Title: OxPE 18:1_20:3+1O

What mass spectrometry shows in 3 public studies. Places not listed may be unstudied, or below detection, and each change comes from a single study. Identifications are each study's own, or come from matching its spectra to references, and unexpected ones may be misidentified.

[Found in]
- basal ganglia (Mus musculus)	2 studies
- cerebellum (Mus musculus)	2 studies
- cerebral cortex (Mus musculus)	2 studies
- hippocampus (Mus musculus)	2 studies
- hypothalamus (Mus musculus)	2 studies
- medulla (Mus musculus)	2 studies
- midbrain (Mus musculus)	2 studies
- olfactory bulb (Mus musculus)	2 studies
- pons (Mus musculus)	2 studies
- thalamus (Mus musculus)	2 studies
- adrenal gland (Mus musculus)	1 study
- brown adipose tissue (Mus musculus)	1 study
- kidney (Mus musculus)	1 study
- liver (Mus musculus)	1 study
- white adipose tissue (Mus musculus)	1 study

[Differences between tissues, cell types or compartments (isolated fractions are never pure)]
- cerebellum vs cerebral cortex, both 16 weeks old [Mus musculus]: 1.5x higher (n=16)